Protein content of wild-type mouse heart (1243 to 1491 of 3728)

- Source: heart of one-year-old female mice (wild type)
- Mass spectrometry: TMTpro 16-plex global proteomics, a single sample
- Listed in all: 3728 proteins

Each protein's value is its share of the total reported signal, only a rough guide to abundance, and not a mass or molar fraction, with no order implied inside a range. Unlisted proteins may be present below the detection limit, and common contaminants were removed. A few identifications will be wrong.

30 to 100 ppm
Acp6; Acyp1; Afdn; Aimp1; Akt1; Ankrd17; Anp32e; Ap1g1; Ap2s1; Ap3b1; Api5; Arfgef2; Arl3; Arl8b; Atl2; Atox1; Atp1b3; Atp8a1; Aven; B2m; Capg; Cd47; Cds2; Cisd2; Clasp1.
Cmas; Cmbl; Cmya5; Cnbp; Col14a1; Cops5; Coro7; Cpa3; Ctnna2; Cul4a; Cyfip1; Dcxr; Ddah2; Ddi2; Diaph1; Dlg1; Dnaja1; Dnaja4; Dnajc3; Dnajc8; Dtna; Dusp3; Dync1li2; Echdc2; Efhd2.
Ehd3; Eif3f; Eif4a3; Eif4h; Eif6; Emc1; Eml2; Endog; Erap1; Erp44; Esyt2; Ewsr1; Fam114a2; Fam136a; Farsa; Fbln5; Flad1; Flii; Flot1; Galk1; Gbp2; Gcat; Gfpt1; Gmfb; Gng12.
Gnpda1; Gpt; Gpt2; Gspt1; Gucy1a1; Gyg1; H2-K1; Hcn2; Hmbs; Hmgn2; Hnrnph2; Hras; Hsd17b12; Hspa2; Hspb8; Huwe1; Iars1; Idi1; Igbp1; Ilf3; Impdh2; Inhca; Inpp1; Inpp5a; Inpp5d.
Ipo7; Iscu; Itga7; Khsrp; Lbr; Lgmn; Lman2; Lpp; Lrba; Luc7l2; Lzic; Maip1; Maoa; Mapre1; Mavs; Mbnl1; Mecr; Mesd; Metap2; Mgll; Mipep; Mlec; Mmab; Mpst; Mpz.
Msrb2; mt-Nd2; Mtfp1; Mtfr1l; Mtor; Mtx2; Nap1l1; Ndufaf3; Nexn; Niban1; Nln; Nlrx1; Nmt1; Nploc4; Ogt; Osbpl8; Oxsm; Parvb; Pbdc1; Pcbd1; Pdap1; Pdk4; Pdlim3; Pdpr; Pecam1.
Pepd; Pfdn1; Pfdn6; Pgm3; Phyh; Picalm; Plcg1; Plek; Pnn; Poldip2; Ppm1a; Ppm1f; Ppm1g; Ppp1ca; Ppp2r2a; Prkaa2; Psmb7; Psmd14; Psmd7; Psmd8; Ptcd3; Puf60; Purb; Rab12; Rab21.
Rala; Rcn2; Rcsd1; Rhot1; Rigi; Rnpep; Rock1; Rpl13; Rpl13a; Rpl15; Rpl17; Rpl23; Rpl24; Rpl27a; Rpl28; Rpl35; Rpl7a; Rps11; Rps21; Rps24; Rps5; RtcA; Rtcb; Rtn2; S100a10.
Safb2; Sarnp; Scamp1; Scfd1; Scpep1; Sf1; Sf3a1; Shank3; Slc12a2; Slc25a10; Slc30a9; Slc5a3; Snx27; Snx5; Sod3; Sorbs3; Spag9; Srp54; Srpra; Srprb; Stard10; Stoml2; Stx12; Supt5h; Synpo2l.
Th; Them4; Thrap3; Timm9; Tmem109; Tmem38a; Tmpo; Tom1; Tomm40; Tpd52; Tsn; Ttll12; Txnrd2; Uap1l1; Uba6; Ube2o; Uchl5; Vps16; Vps26a; Vtn; Wdfy4; Wdr44; Ybx1; Ythdf3.